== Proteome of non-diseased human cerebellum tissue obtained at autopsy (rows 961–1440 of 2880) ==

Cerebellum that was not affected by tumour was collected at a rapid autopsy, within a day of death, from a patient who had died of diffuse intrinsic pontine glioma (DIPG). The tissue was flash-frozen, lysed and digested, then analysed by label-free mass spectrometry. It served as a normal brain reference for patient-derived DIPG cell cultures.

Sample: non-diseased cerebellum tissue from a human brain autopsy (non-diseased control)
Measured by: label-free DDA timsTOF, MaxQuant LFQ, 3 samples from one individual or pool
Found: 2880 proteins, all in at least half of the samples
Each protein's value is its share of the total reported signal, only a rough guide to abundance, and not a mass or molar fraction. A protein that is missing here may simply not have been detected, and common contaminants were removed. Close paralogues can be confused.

NDUFB5, NADH dehydrogenase [ubiquinone] 1 beta subcomplex subunit 5, mitochondrial; 140 ppm
TMED2, Transmembrane emp24 domain-containing protein 2; 140 ppm
NAXD, ATP-dependent (S)-NAD(P)H-hydrate dehydratase; 140 ppm
HINT2, Adenosine 5'-monophosphoramidase HINT2; 140 ppm
DARS1, Aspartate--tRNA ligase, cytoplasmic; 140 ppm
PICALM, Phosphatidylinositol-binding clathrin assembly protein; 140 ppm
SORBS1, Sorbin and SH3 domain-containing protein 1; 140 ppm
TARS1, Threonine--tRNA ligase 1, cytoplasmic; 140 ppm
GLS, Glutaminase kidney isoform, mitochondrial; 140 ppm
CRAT, Carnitine O-acetyltransferase; 130 ppm
AMPD2, AMP deaminase 2; 130 ppm
MAPK3, Mitogen-activated protein kinase 3; 130 ppm
EMD, Emerin; 130 ppm
PACS1, Phosphofurin acidic cluster sorting protein 1; 130 ppm
KCND2, A-type voltage-gated potassium channel KCND2; 130 ppm
SLC2A1, Solute carrier family 2, facilitated glucose transporter member 1; 130 ppm
MPP2, MAGUK p55 subfamily member 2; 130 ppm
GCDH, Glutaryl-CoA dehydrogenase, mitochondrial; 130 ppm
FUNDC2, FUN14 domain-containing protein 2; 130 ppm
PPM1A, Protein phosphatase 1A; 130 ppm
PPP1CA, Serine/threonine-protein phosphatase PP1-alpha catalytic subunit; 130 ppm
ATIC, Bifunctional purine biosynthesis protein ATIC; 130 ppm
ERC1, ELKS/Rab6-interacting/CAST family member 1; 130 ppm
LSM5, U6 snRNA-associated Sm-like protein LSm5; 130 ppm
SF3A3, Splicing factor 3A subunit 3; 130 ppm
LRP1, Prolow-density lipoprotein receptor-related protein 1; 130 ppm
APRT, Adenine phosphoribosyltransferase; 130 ppm
PA2G4, Proliferation-associated protein 2G4; 130 ppm
TIMM50, Mitochondrial import inner membrane translocase subunit TIM50; 130 ppm
DNM2, Dynamin-2; 130 ppm
SLC4A1, Band 3 anion transport protein; 130 ppm
LLGL1, Lethal(2) giant larvae protein homolog 1; 130 ppm
LASP1, LIM and SH3 domain protein 1; 130 ppm
TMEM35A, Novel acetylcholine receptor chaperone; 130 ppm
GYG1, Glycogenin-1; 130 ppm
ILF3, Interleukin enhancer-binding factor 3; 130 ppm
DHRS7, Dehydrogenase/reductase SDR family member 7; 130 ppm
PCBD1, Pterin-4-alpha-carbinolamine dehydratase; 130 ppm
RAB4A, Ras-related protein Rab-4A; 130 ppm
MYDGF, Myeloid-derived growth factor; 130 ppm
CHN2, Beta-chimaerin; 130 ppm
CBX3, Chromobox protein homolog 3; 130 ppm
SERPINB6, Serpin B6; 130 ppm
TCEAL5, Transcription elongation factor A protein-like 5; 130 ppm
CUL3, Cullin-3; 130 ppm
BCAN, Brevican core protein; 130 ppm
UQCRH, Cytochrome b-c1 complex subunit 6, mitochondrial; 130 ppm
SPTA1, Spectrin alpha chain, erythrocytic 1; 130 ppm, seen in 2 of 3
ARHGEF7, Rho guanine nucleotide exchange factor 7; 130 ppm
CTNND2, Catenin delta-2; 130 ppm
NPTX1, Neuronal pentraxin-1; 130 ppm
TTR, Transthyretin; 130 ppm
USP9X, Ubiquitin carboxyl-terminal hydrolase 9X; 130 ppm
COPS3, COP9 signalosome complex subunit 3; 130 ppm
ATP5ME, ATP synthase F(0) complex subunit e, mitochondrial; 130 ppm
GNG12, Guanine nucleotide-binding protein G(I)/G(S)/G(O) subunit gamma-12; 130 ppm
IGLON5, IgLON family member 5; 120 ppm
NIPSNAP3A, Protein NipSnap homolog 3A; 120 ppm
ARPC5, Actin-related protein 2/3 complex subunit 5; 120 ppm
EIF4A1, Eukaryotic initiation factor 4A-I; 120 ppm
DNAJB1, DnaJ homolog subfamily B member 1; 120 ppm
RHOB, Rho-related GTP-binding protein RhoB; 120 ppm
SPAG9, C-Jun-amino-terminal kinase-interacting protein 4; 120 ppm
NT5C, 5'(3')-deoxyribonucleotidase, cytosolic type; 120 ppm
PSMC6, 26S proteasome regulatory subunit 10B; 120 ppm
IPO5, Importin-5; 120 ppm
ARFGAP1, ADP-ribosylation factor GTPase-activating protein 1; 120 ppm
ACO1, Cytoplasmic aconitate hydratase; 120 ppm
H1-5, Histone H1.5; 120 ppm
ENOPH1, Enolase-phosphatase E1; 120 ppm
LAMTOR3, Ragulator complex protein LAMTOR3; 120 ppm
KDSR, 3-ketodihydrosphingosine reductase; 120 ppm
ANXA2/ANXA2P2, Annexin A2; 120 ppm
RUVBL2, RuvB-like 2; 120 ppm
KBTBD11, Kelch repeat and BTB domain-containing protein 11; 120 ppm
GRM2, Metabotropic glutamate receptor 2; 120 ppm
LIN7C, Protein lin-7 homolog C; 120 ppm
RPS21, Small ribosomal subunit protein eS21; 120 ppm
WASF3, Actin-binding protein WASF3; 120 ppm
NDUFA2, NADH dehydrogenase [ubiquinone] 1 alpha subcomplex subunit 2; 120 ppm
SLC25A13, Electrogenic aspartate/glutamate antiporter SLC25A13, mitochondrial; 120 ppm
APOO, MICOS complex subunit MIC26; 120 ppm
PPME1, Protein phosphatase methylesterase 1; 120 ppm
HSPH1, Heat shock protein 105 kDa; 120 ppm
DDAH2, Putative hydrolase DDAH2; 120 ppm
CLPP, ATP-dependent Clp protease proteolytic subunit, mitochondrial; 120 ppm
WDR7, WD repeat-containing protein 7; 120 ppm
IQSEC1, IQ motif and SEC7 domain-containing protein 1; 120 ppm
AHNAK, Neuroblast differentiation-associated protein AHNAK; 120 ppm
HYOU1, Hypoxia up-regulated protein 1; 120 ppm
STRAP, Serine-threonine kinase receptor-associated protein; 120 ppm
MRPL12, Large ribosomal subunit protein bL12m; 120 ppm, seen in 2 of 3
ORM1, Alpha-1-acid glycoprotein 1; 120 ppm
FKBP2, Peptidyl-prolyl cis-trans isomerase FKBP2; 120 ppm
FAHD2A, Oxaloacetate tautomerase FAHD2A, mitochondrial; 120 ppm
CEP76, Centrosomal protein of 76 kDa; 120 ppm
LONP1, Lon protease homolog, mitochondrial; 120 ppm
ROGDI, Protein rogdi homolog; 120 ppm
PNPO, Pyridoxine-5'-phosphate oxidase; 120 ppm
TFG, Protein TFG; 120 ppm
ERO1A, ERO1-like protein alpha; 120 ppm
CUL5, Cullin-5; 120 ppm
TMEM245, Transmembrane protein 245; 120 ppm
TLN2, Talin-2; 120 ppm
MAP6D1, MAP6 domain-containing protein 1; 120 ppm
AHSA1, Activator of 90 kDa heat shock protein ATPase homolog 1; 110 ppm
TSN, Translin; 110 ppm
AP1M1, AP-1 complex subunit mu-1; 110 ppm
DGLUCY, D-glutamate cyclase, mitochondrial; 110 ppm
PIP5K1C, Phosphatidylinositol 4-phosphate 5-kinase type-1 gamma; 110 ppm
BSN, Protein bassoon; 110 ppm
SGIP1, SH3-containing GRB2-like protein 3-interacting protein 1; 110 ppm
SPTB, Spectrin beta chain, erythrocytic; 110 ppm
TMEM14C, Transmembrane protein 14C; 110 ppm
ALYREF, THO complex subunit 4; 110 ppm
PLCL2, Inactive phospholipase C-like protein 2; 110 ppm
PREP, Prolyl endopeptidase; 110 ppm
SAMM50, Sorting and assembly machinery component 50 homolog; 110 ppm
PFDN5, Prefoldin subunit 5; 110 ppm
NOL3, Nucleolar protein 3; 110 ppm
AP3M2, AP-3 complex subunit mu-2; 110 ppm
NEBL, Nebulette; 110 ppm
RAB23, Ras-related protein Rab-23; 110 ppm
RRAS2, Ras-related protein R-Ras2; 110 ppm
GAK, Cyclin-G-associated kinase; 110 ppm
GABRA1, Gamma-aminobutyric acid receptor subunit alpha-1; 110 ppm
S100A13, Protein S100-A13; 110 ppm
UQCR10, Cytochrome b-c1 complex subunit 9; 110 ppm, seen in 2 of 3
AGPAT1, 1-acyl-sn-glycerol-3-phosphate acyltransferase alpha; 110 ppm
MTCL3, Microtubule cross-linking factor 3; 110 ppm
NRXN3, Neurexin-3; 110 ppm
APEH, Acylamino-acid-releasing enzyme; 110 ppm
PRODH, Proline dehydrogenase 1, mitochondrial; 110 ppm
EWSR1, RNA-binding protein EWS; 110 ppm
PRKAR1A, cAMP-dependent protein kinase type I-alpha regulatory subunit; 110 ppm
MICOS10, MICOS complex subunit MIC10; 110 ppm, seen in 2 of 3
NQO2, Ribosyldihydronicotinamide dehydrogenase [quinone]; 110 ppm
BAIAP2, BAR/IMD domain-containing adapter protein 2; 110 ppm
LSM4, U6 snRNA-associated Sm-like protein LSm4; 110 ppm
RAB2B, Ras-related protein Rab-2B; 110 ppm
PITPNB, Phosphatidylinositol transfer protein beta isoform; 110 ppm
PTGR1, Prostaglandin reductase 1; 110 ppm
HGS, Hepatocyte growth factor-regulated tyrosine kinase substrate; 110 ppm
EPN1, Epsin-1; 110 ppm
TIPRL, TIP41-like protein; 110 ppm
PRCP, Lysosomal Pro-X carboxypeptidase; 110 ppm
GSTT1, Glutathione S-transferase theta-1; 110 ppm
ESYT1, Extended synaptotagmin-1; 110 ppm
GPD1L, Glycerol-3-phosphate dehydrogenase 1-like protein; 110 ppm
LGALS3, Galectin-3; 110 ppm
PRKAR2A, cAMP-dependent protein kinase type II-alpha regulatory subunit; 110 ppm
PPP2R2A, Serine/threonine-protein phosphatase 2A 55 kDa regulatory subunit B alpha isoform; 110 ppm
SRP14, Signal recognition particle 14 kDa protein; 110 ppm
H1-10, Histone H1.10; 110 ppm
MICOS13, MICOS complex subunit MIC13; 110 ppm
IMPA1, Inositol monophosphatase 1; 110 ppm
MT-ND5, NADH-ubiquinone oxidoreductase chain 5; 110 ppm
TCEAL6, Transcription elongation factor A protein-like 6; 110 ppm
SF3B3, Splicing factor 3B subunit 3; 110 ppm
PEF1, Peflin; 110 ppm
ASRGL1, Isoaspartyl peptidase/L-asparaginase; 110 ppm
APOD, Apolipoprotein D; 110 ppm
CAMK4, Calcium/calmodulin-dependent protein kinase type IV; 110 ppm
CRYZ, Quinone oxidoreductase; 110 ppm
TP53I11, Tumor protein p53-inducible protein 11; 110 ppm
ARFIP2, Arfaptin-2; 110 ppm
PSMB3, Proteasome subunit beta type-3; 110 ppm
EHD3, EH domain-containing protein 3; 110 ppm
RTCB, RNA-splicing ligase RtcB homolog; 110 ppm
ABLIM1, Actin-binding LIM protein 1; 110 ppm
OMG, Oligodendrocyte-myelin glycoprotein; 110 ppm
THEM6, Protein THEM6; 110 ppm
MAT2B, Methionine adenosyltransferase 2 subunit beta; 110 ppm
AP1B1, AP-1 complex subunit beta-1; 110 ppm
HP1BP3, Heterochromatin protein 1-binding protein 3; 110 ppm
DNAJC6, Auxilin; 110 ppm
ATP2A3, Sarcoplasmic/endoplasmic reticulum calcium ATPase 3; 110 ppm
COQ9, Ubiquinone biosynthesis protein COQ9, mitochondrial; 110 ppm
MANF, Mesencephalic astrocyte-derived neurotrophic factor; 110 ppm
HNRNPU, Heterogeneous nuclear ribonucleoprotein U; 110 ppm
SNX4, Sorting nexin-4; 110 ppm
CBLN3, Cerebellin-3; 110 ppm
SF3B2, Splicing factor 3B subunit 2; 110 ppm
GSS, Glutathione synthetase; 110 ppm
C3, Complement C3; 110 ppm
TBC1D24, TBC1 domain family member 24; 110 ppm
SAR1A, Small COPII coat GTPase SAR1A; 110 ppm
HMOX2, Heme oxygenase 2; 110 ppm
RACK1, Small ribosomal subunit protein RACK1; 110 ppm
STAM, Signal transducing adapter molecule 1; 110 ppm
FABP5, Fatty acid-binding protein 5; 110 ppm
DIP2B, Disco-interacting protein 2 homolog B; 110 ppm
RABL6, Rab-like protein 6; 100 ppm
PDCD6IP, Programmed cell death 6-interacting protein; 100 ppm
PDE1A, Dual specificity calcium/calmodulin-dependent 3',5'-cyclic nucleotide phosphodiesterase 1A; 100 ppm
CRKL, Crk-like protein; 100 ppm
DDX39B, Spliceosome RNA helicase DDX39B; 100 ppm
PSMD2, 26S proteasome non-ATPase regulatory subunit 2; 100 ppm
SELENOI, Ethanolaminephosphotransferase 1; 100 ppm
TRIM3, Tripartite motif-containing protein 3; 100 ppm
SNX2, Sorting nexin-2; 100 ppm
BPNT1, 3'(2'),5'-bisphosphate nucleotidase 1; 100 ppm
GGH, Gamma-glutamyl hydrolase; 100 ppm
ACAD8, Isobutyryl-CoA dehydrogenase, mitochondrial; 100 ppm
NDUFS4, NADH dehydrogenase [ubiquinone] iron-sulfur protein 4, mitochondrial; 100 ppm
UBE2V2, Ubiquitin-conjugating enzyme E2 variant 2; 100 ppm
RPS26/RPS26P11, Small ribosomal subunit protein eS26; 100 ppm, seen in 2 of 3
TPRG1L, Tumor protein p63-regulated gene 1-like protein; 100 ppm
EIF6, Eukaryotic translation initiation factor 6; 100 ppm
LRPPRC, Leucine-rich PPR motif-containing protein, mitochondrial; 100 ppm
MTCH1, Mitochondrial carrier homolog 1; 100 ppm
CISD2, CDGSH iron-sulfur domain-containing protein 2; 100 ppm
RETREG3, Reticulophagy regulator 3; 100 ppm
SF3B1, Splicing factor 3B subunit 1; 100 ppm
PSMA3, Proteasome subunit alpha type-3; 100 ppm
NECAP1, Adaptin ear-binding coat-associated protein 1; 100 ppm
PRPSAP1, Phosphoribosyl pyrophosphate synthase-associated protein 1; 100 ppm
EIF4A3, Eukaryotic initiation factor 4A-III; 100 ppm
ACSL6, Long-chain-fatty-acid--CoA ligase 6; 100 ppm
SEC14L2, SEC14-like protein 2; 100 ppm
SH3GL3, Endophilin-A3; 100 ppm
EIF5, Eukaryotic translation initiation factor 5; 100 ppm
ROCK2, Rho-associated protein kinase 2; 100 ppm
PSMB7, Proteasome subunit beta type-7; 100 ppm
PDIA4, Protein disulfide-isomerase A4; 100 ppm
NUP93, Nuclear pore complex protein Nup93; 100 ppm
NDUFB11, NADH dehydrogenase [ubiquinone] 1 beta subcomplex subunit 11, mitochondrial; 100 ppm
GRM4, Metabotropic glutamate receptor 4; 100 ppm
CNN3, Calponin-3; 100 ppm
BAX, Apoptosis regulator BAX; 100 ppm
APPL1, DCC-interacting protein 13-alpha; 100 ppm
LHPP, Phospholysine phosphohistidine inorganic pyrophosphate phosphatase; 100 ppm
FAM241B, Protein FAM241B; 99 ppm
DMXL2, DmX-like protein 2; 99 ppm
PRKACB, cAMP-dependent protein kinase catalytic subunit beta; 99 ppm
PFDN1, Prefoldin subunit 1; 99 ppm
NDUFC2/NDUFC2-KCTD14, NADH dehydrogenase [ubiquinone] 1 subunit C2; 99 ppm
TRIM72, Tripartite motif-containing protein 72; 99 ppm
COASY, Bifunctional coenzyme A synthase; 98 ppm
MYADM, Myeloid-associated differentiation marker; 98 ppm, seen in 2 of 3
SEC23A, Protein transport protein Sec23A; 98 ppm
KHSRP, Far upstream element-binding protein 2; 98 ppm
GNB5, Guanine nucleotide-binding protein subunit beta-5; 98 ppm
PCLO, Protein piccolo; 98 ppm
FKBP3, Peptidyl-prolyl cis-trans isomerase FKBP3; 97 ppm
EZR, Ezrin; 97 ppm
CYFIP1, Cytoplasmic FMR1-interacting protein 1; 97 ppm
MAG, Myelin-associated glycoprotein; 97 ppm
EPB41L2, Band 4.1-like protein 2; 97 ppm
ABI2, Abl interactor 2; 97 ppm
ASPH, Aspartyl/asparaginyl beta-hydroxylase; 97 ppm
GGT7, Glutathione hydrolase 7; 97 ppm
NDUFB7, NADH dehydrogenase [ubiquinone] 1 beta subcomplex subunit 7; 96 ppm
AK4, Adenylate kinase 4, mitochondrial; 96 ppm
PSMD1, 26S proteasome non-ATPase regulatory subunit 1; 96 ppm
RPS20, Small ribosomal subunit protein uS10; 96 ppm
WDR37, WD repeat-containing protein 37; 96 ppm
RPS4X, Small ribosomal subunit protein eS4, X isoform; 96 ppm
ANK1, Ankyrin-1; 96 ppm
CHGB, Secretogranin-1; 96 ppm
MAPRE1, Microtubule-associated protein RP/EB family member 1; 96 ppm
MAPK9, Mitogen-activated protein kinase 9; 95 ppm
PTPRD, Receptor-type tyrosine-protein phosphatase delta; 95 ppm
EIF4E, Eukaryotic translation initiation factor 4E; 95 ppm
EIF4B, Eukaryotic translation initiation factor 4B; 95 ppm
DNAJA2, DnaJ homolog subfamily A member 2; 95 ppm
SYT7, Synaptotagmin-7; 95 ppm
FAH, Fumarylacetoacetase; 95 ppm
PC, Pyruvate carboxylase, mitochondrial; 94 ppm
NDUFB1, NADH dehydrogenase [ubiquinone] 1 beta subcomplex subunit 1; 94 ppm
RPS17, Small ribosomal subunit protein eS17; 94 ppm
RPL17, Large ribosomal subunit protein uL22; 94 ppm
DTNA, Dystrobrevin alpha; 94 ppm
SYNE1, Nesprin-1; 94 ppm
SRSF2, Serine/arginine-rich splicing factor 2; 94 ppm
PPP1CC, Serine/threonine-protein phosphatase PP1-gamma catalytic subunit; 94 ppm
PLCD1, 1-phosphatidylinositol 4,5-bisphosphate phosphodiesterase delta-1; 93 ppm
TOM1, Target of Myb1 membrane trafficking protein; 93 ppm
MXRA7, Matrix-remodeling-associated protein 7; 93 ppm
SLC6A9, Sodium- and chloride-dependent glycine transporter 1; 93 ppm
DLG4, Disks large homolog 4; 93 ppm
KLC2, Kinesin light chain 2; 93 ppm
CBR3, Carbonyl reductase [NADPH] 3; 92 ppm
TOMM40, Mitochondrial import receptor subunit TOM40 homolog; 92 ppm
BSCL2, Seipin; 92 ppm
TFAM, Transcription factor A, mitochondrial; 92 ppm
DST, Dystonin; 92 ppm
SHISA4, Protein shisa-4; 92 ppm
DDX6, Probable ATP-dependent RNA helicase DDX6; 92 ppm
SNX12, Sorting nexin-12; 91 ppm
NUDT5, ADP-sugar pyrophosphatase; 91 ppm
IPO7, Importin-7; 91 ppm
YES1, Tyrosine-protein kinase Yes; 91 ppm
ARHGAP1, Rho GTPase-activating protein 1; 91 ppm
TPD52L1, Tumor protein D53; 91 ppm
DYNLT1, Dynein light chain Tctex-type 1; 91 ppm
FERMT2, Fermitin family homolog 2; 91 ppm
ABHD16A, Phosphatidylserine lipase ABHD16A; 91 ppm
GNL1, Guanine nucleotide-binding protein-like 1; 91 ppm
XPO7, Exportin-7; 91 ppm
DYNC1I1, Cytoplasmic dynein 1 intermediate chain 1; 91 ppm
NPEPL1, Probable aminopeptidase NPEPL1; 90 ppm
DDB1, DNA damage-binding protein 1; 90 ppm
CLVS2, Clavesin-2; 90 ppm
FECH, Ferrochelatase, mitochondrial; 90 ppm
TMEM30A, Cell cycle control protein 50A; 90 ppm
ERLIN2, Erlin-2; 90 ppm
RAB8B, Ras-related protein Rab-8B; 90 ppm
ENPP6, Glycerophosphocholine cholinephosphodiesterase ENPP6; 90 ppm
PFDN2, Prefoldin subunit 2; 90 ppm
VPS13C, Intermembrane lipid transfer protein VPS13C; 90 ppm
CKAP5, Cytoskeleton-associated protein 5; 90 ppm
ACYP2, Acylphosphatase-2; 89 ppm
RAP1A, Ras-related protein Rap-1A; 89 ppm
A2M, Alpha-2-macroglobulin; 89 ppm
LAMP1, Lysosome-associated membrane glycoprotein 1; 89 ppm
SURF4, Surfeit locus protein 4; 89 ppm
HYI, Putative hydroxypyruvate isomerase; 89 ppm
CHMP6, Charged multivesicular body protein 6; 89 ppm
CACNA2D2, Voltage-dependent calcium channel subunit alpha-2/delta-2; 88 ppm
ARL8B, ADP-ribosylation factor-like protein 8B; 88 ppm
MTDH, Protein LYRIC; 88 ppm
SERINC1, Serine incorporator 1; 88 ppm
SNTA1, Alpha-1-syntrophin; 88 ppm
LSM2, U6 snRNA-associated Sm-like protein LSm2; 88 ppm
USP14, Ubiquitin carboxyl-terminal hydrolase 14; 88 ppm
SBF1, Myotubularin-related protein 5; 88 ppm
DNPH1, 5-hydroxymethyl-dUMP N-hydrolase; 88 ppm
PPP1R9B, Neurabin-2; 87 ppm
ARF4, ADP-ribosylation factor 4; 87 ppm
HSDL1, Inactive hydroxysteroid dehydrogenase-like protein 1; 87 ppm
TMEM33, Transmembrane protein 33; 87 ppm
CAP2, Adenylyl cyclase-associated protein 2; 87 ppm
PREPL, Prolyl endopeptidase-like; 87 ppm
RPS12, Small ribosomal subunit protein eS12; 87 ppm
KIF5B, Kinesin-1 heavy chain; 87 ppm
DBNL, Drebrin-like protein; 86 ppm
S100A6, Protein S100-A6; 86 ppm, seen in 2 of 3
CUTA, Protein CutA; 86 ppm
GNPDA2, Glucosamine-6-phosphate deaminase 2; 86 ppm
PRKACA, cAMP-dependent protein kinase catalytic subunit alpha; 86 ppm
GJB6, Gap junction beta-6 protein; 86 ppm
COPS2, COP9 signalosome complex subunit 2; 86 ppm
PSMC1, 26S proteasome regulatory subunit 4; 86 ppm
GSTT2B/GSTT2, Glutathione S-transferase theta-2B; 86 ppm
HNRNPL, Heterogeneous nuclear ribonucleoprotein L; 85 ppm
GABBR1, Gamma-aminobutyric acid type B receptor subunit 1; 85 ppm
UBE2M, NEDD8-conjugating enzyme Ubc12; 85 ppm
RPS25, Small ribosomal subunit protein eS25; 85 ppm
HIBCH, 3-hydroxyisobutyryl-CoA hydrolase, mitochondrial; 85 ppm
SCP2, Sterol carrier protein 2; 85 ppm
CORO1C, Coronin-1C; 84 ppm
UBXN4, UBX domain-containing protein 4; 84 ppm
APP, Amyloid-beta precursor protein; 84 ppm
ITGB1, Integrin beta-1; 84 ppm
KCNAB2, Voltage-gated potassium channel subunit beta-2; 84 ppm
AFG3L2, Mitochondrial inner membrane m-AAA protease component AFG3L2; 84 ppm
TXNRD1, Thioredoxin reductase 1, cytoplasmic; 84 ppm
CDIPT, CDP-diacylglycerol--inositol 3-phosphatidyltransferase; 84 ppm
PFDN6, Prefoldin subunit 6; 84 ppm
TXNDC17, Thioredoxin domain-containing protein 17; 84 ppm
HIGD1A, HIG1 domain family member 1A, mitochondrial; 84 ppm
ATP6AP2, Renin receptor; 83 ppm
PSMD8, 26S proteasome non-ATPase regulatory subunit 8; 83 ppm
CNTN2, Contactin-2; 83 ppm
RAP1GAP2, Rap1 GTPase-activating protein 2; 83 ppm
ARF6, ADP-ribosylation factor 6; 83 ppm
RIMS1, Regulating synaptic membrane exocytosis protein 1; 83 ppm
PANK4, 4'-phosphopantetheine phosphatase; 83 ppm
FSCN1, Fascin; 83 ppm
PLPBP, Pyridoxal phosphate homeostasis protein; 83 ppm
ACAT2, Acetyl-CoA acetyltransferase, cytosolic; 83 ppm
GLIPR2, Golgi-associated plant pathogenesis-related protein 1; 82 ppm
DTD1, D-aminoacyl-tRNA deacylase 1; 82 ppm
PPP2R5E, Serine/threonine-protein phosphatase 2A 56 kDa regulatory subunit epsilon isoform; 82 ppm
HDDC2, 5'-deoxynucleotidase HDDC2; 82 ppm
ETHE1, Persulfide dioxygenase ETHE1, mitochondrial; 82 ppm
TJP2, Tight junction protein 2; 82 ppm
TKFC, Triokinase/FMN cyclase; 82 ppm
NDUFA7, NADH dehydrogenase [ubiquinone] 1 alpha subcomplex subunit 7; 82 ppm
MCU, Calcium uniporter protein, mitochondrial; 82 ppm
GUK1, Guanylate kinase; 81 ppm
MICU1, Calcium uptake protein 1, mitochondrial; 81 ppm
SERPINA3, Alpha-1-antichymotrypsin; 81 ppm
PRUNE2, Protein prune homolog 2; 81 ppm
GGCT, Gamma-glutamylcyclotransferase; 81 ppm
BCAT2, Branched-chain-amino-acid aminotransferase, mitochondrial; 81 ppm
PCYT2, Ethanolamine-phosphate cytidylyltransferase; 81 ppm
MAT2A, S-adenosylmethionine synthase isoform type-2; 81 ppm
TMEM126A, Transmembrane protein 126A; 81 ppm
KCTD8, BTB/POZ domain-containing protein KCTD8; 81 ppm
GDAP1L1, Ganglioside-induced differentiation-associated protein 1-like 1; 81 ppm
ARMC1, Armadillo repeat-containing protein 1; 81 ppm
HDHD3, Haloacid dehalogenase-like hydrolase domain-containing protein 3; 80 ppm
ANKFY1, Rabankyrin-5; 80 ppm
SCO1, Protein SCO1 homolog, mitochondrial; 80 ppm
NAE1, NEDD8-activating enzyme E1 regulatory subunit; 80 ppm
PPIL1, Peptidyl-prolyl cis-trans isomerase-like 1; 80 ppm
VBP1, Prefoldin subunit 3; 80 ppm
SLC7A5, Large neutral amino acids transporter small subunit 1; 80 ppm
TMOD1, Tropomodulin-1; 80 ppm
GCHFR, GTP cyclohydrolase 1 feedback regulatory protein; 80 ppm
DYNC1LI2, Cytoplasmic dynein 1 light intermediate chain 2; 80 ppm
OSBP, Oxysterol-binding protein 1; 80 ppm
CETN2, Centrin-2; 80 ppm
PSMD7, 26S proteasome non-ATPase regulatory subunit 7; 80 ppm
UCHL3, Ubiquitin carboxyl-terminal hydrolase isozyme L3; 80 ppm
PDCD5, Programmed cell death protein 5; 79 ppm
GCLC, Glutamate--cysteine ligase catalytic subunit; 79 ppm
BPGM, Bisphosphoglycerate mutase; 79 ppm
AGAP3, Arf-GAP with GTPase, ANK repeat and PH domain-containing protein 3; 79 ppm
CRK, Adapter molecule crk; 79 ppm
RPL38, Large ribosomal subunit protein eL38; 79 ppm
MAOA, Amine oxidase [flavin-containing] A; 79 ppm
KCNC1, Voltage-gated potassium channel KCNC1; 79 ppm
BNIP2, BCL2/adenovirus E1B 19 kDa protein-interacting protein 2; 79 ppm
UBE2K, Ubiquitin-conjugating enzyme E2 K; 79 ppm
RAB6C, Ras-related protein Rab-6C; 78 ppm, seen in 2 of 3
DCTN4, Dynactin subunit 4; 78 ppm
DYNC1LI1, Cytoplasmic dynein 1 light intermediate chain 1; 78 ppm
KCNA2, Potassium voltage-gated channel subfamily A member 2; 78 ppm
CNTNAP2, Contactin-associated protein-like 2; 78 ppm
UBE2I, SUMO-conjugating enzyme UBC9; 78 ppm
ITFG1, T-cell immunomodulatory protein; 78 ppm
MYH14, Myosin-14; 78 ppm
COQ7, NADPH-dependent 3-demethoxyubiquinone 3-hydroxylase, mitochondrial; 78 ppm
RAB8A, Ras-related protein Rab-8A; 78 ppm
IARS2, Isoleucine--tRNA ligase, mitochondrial; 77 ppm
NLGN2, Neuroligin-2; 77 ppm
PCDH1, Protocadherin-1; 77 ppm
RPS3, Small ribosomal subunit protein uS3; 77 ppm
TTYH3, Protein tweety homolog 3; 77 ppm
CLIC4, Chloride intracellular channel protein 4; 77 ppm
KCNA1, Potassium voltage-gated channel subfamily A member 1; 77 ppm
PABPC1, Polyadenylate-binding protein 1; 77 ppm
IPO9, Importin-9; 77 ppm
VPS4B, Vacuolar protein sorting-associated protein 4B; 77 ppm
SND1, Staphylococcal nuclease domain-containing protein 1; 77 ppm
NDUFAF2, NADH dehydrogenase [ubiquinone] 1 alpha subcomplex assembly factor 2; 76 ppm
SNU13, NHP2-like protein 1; 76 ppm
RBBP4, Histone-binding protein RBBP4; 76 ppm
DIABLO, Diablo IAP-binding mitochondrial protein; 76 ppm
PSMB6, Proteasome subunit beta type-6; 76 ppm
RPS23, Small ribosomal subunit protein uS12; 76 ppm
CRIP2, Cysteine-rich protein 2; 76 ppm
ACTR10, Actin-related protein 10; 76 ppm
SLC6A17, Sodium-dependent neutral amino acid transporter SLC6A17; 76 ppm
COPS6, COP9 signalosome complex subunit 6; 76 ppm
FRRS1L, DOMON domain-containing protein FRRS1L; 75 ppm
ACADS, Short-chain specific acyl-CoA dehydrogenase, mitochondrial; 75 ppm
MAPK8IP3, C-Jun-amino-terminal kinase-interacting protein 3; 75 ppm
GAMT, Guanidinoacetate N-methyltransferase; 75 ppm
SLC7A14, Solute carrier family 7 member 14; 75 ppm
SNPH, Syntaphilin; 75 ppm, seen in 2 of 3
NUCB1, Nucleobindin-1; 75 ppm
PRKCG, Protein kinase C gamma type; 75 ppm
GLRX, Glutaredoxin-1; 75 ppm
L2HGDH, L-2-hydroxyglutarate dehydrogenase, mitochondrial; 75 ppm
SUGT1, Protein SGT1 homolog; 75 ppm
STUB1, E3 ubiquitin-protein ligase CHIP; 75 ppm
LAMTOR1, Ragulator complex protein LAMTOR1; 75 ppm
ACOT1, Acyl-coenzyme A thioesterase 1; 74 ppm
TTC1, Tetratricopeptide repeat protein 1; 74 ppm
GPRIN1, G protein-regulated inducer of neurite outgrowth 1; 74 ppm
PSMD12, 26S proteasome non-ATPase regulatory subunit 12; 74 ppm
MCTS1, Malignant T-cell-amplified sequence 1; 74 ppm
GNG7, Guanine nucleotide-binding protein G(I)/G(S)/G(O) subunit gamma-7; 74 ppm
TRAP1, Heat shock protein 75 kDa, mitochondrial; 74 ppm
SCN2A, Sodium channel protein type 2 subunit alpha; 74 ppm
KIF2A, Kinesin-like protein KIF2A; 73 ppm
FDPS, Farnesyl pyrophosphate synthase; 73 ppm
ENTPD2, Ectonucleoside triphosphate diphosphohydrolase 2; 73 ppm
PLXNB2, Plexin-B2; 73 ppm
PLIN3, Perilipin-3; 73 ppm
WDR77, Methylosome protein WDR77; 73 ppm
PTGES3, Prostaglandin E synthase 3; 73 ppm
MPP3, MAGUK p55 subfamily member 3; 73 ppm
SNRPN/SNRPB, Small nuclear ribonucleoprotein-associated protein N; 73 ppm
SLC25A1, Tricarboxylate transport protein, mitochondrial; 73 ppm
SEC24C, Protein transport protein Sec24C; 73 ppm